Title: Xanthocillin X competition of probe labelling in Acinetobacter baumannii ATCC 19606

To test which probe-labelled proteins share a binding site with the parent antibiotic, A. baumannii cells were pre-treated with an excess of unmodified xanthocillin X (30 µM) before adding the clickable xanthocillin probe XP. Other cells got solvent before the probe. Labelled proteins were clicked to biotin azide and enriched on avidin beads. Proteins lower after pre-treatment are candidates for competable binding.

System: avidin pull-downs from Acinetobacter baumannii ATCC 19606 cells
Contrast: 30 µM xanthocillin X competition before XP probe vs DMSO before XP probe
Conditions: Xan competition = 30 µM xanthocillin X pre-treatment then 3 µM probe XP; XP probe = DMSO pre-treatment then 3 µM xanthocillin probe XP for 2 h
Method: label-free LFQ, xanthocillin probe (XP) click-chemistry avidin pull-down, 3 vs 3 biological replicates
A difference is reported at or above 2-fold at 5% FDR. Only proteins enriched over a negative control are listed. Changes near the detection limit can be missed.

Of 941 proteins compared, 4 were higher and 2 lower in “Xan competition” than in “XP probe”.

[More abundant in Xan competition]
23S rRNA (uracil(1939)-C(5))-methyltransferase RlmD (rumA) [D0CA96]: 13×, 3/3 agree; Succinate dehydrogenase iron-sulfur subunit (sQR) [D0CDT0]: 7.9×, 3/3 agree; 3-isopropylmalate dehydratase large subunit (leuC) [D0CAP3]: 6.1×, 3/3 agree; Quinolinate synthase A (nadA) [D0C9A3]: 2.4×, 3/3 agree.

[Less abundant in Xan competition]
Transcriptional regulator, HxlR family (HMPREF0010_00326) [D0C6E6]: 3.6×, 3/3 agree; Acetyl-CoA acetyltransferase (HMPREF0010_02770) [D0CDE0]: 2.1×, 3/3 agree.

The HxlR-family transcriptional regulator and an acetyl-CoA acetyltransferase were reduced by pre-treatment. Several iron-sulfur enzymes, RlmD, succinate dehydrogenase iron-sulfur subunit, LeuC and NadA, were instead recovered more strongly. The higher recovery may reflect a cellular response to the high antibiotic dose rather than binding.